Os01g0878800 – 4,5-DOPA dioxygenase extradiol, Oryza sativa

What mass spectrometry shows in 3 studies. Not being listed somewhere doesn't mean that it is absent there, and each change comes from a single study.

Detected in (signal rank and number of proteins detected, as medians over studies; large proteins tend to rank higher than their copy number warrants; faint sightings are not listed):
* shoot (Oryza sativa with Rhizoctonia solani)  #2100 of 4300 (1 study)
* shoot  #2300 of 4300 (1 study)
* leaf  #3100 of 7700 (2 studies, 2300 to 4000)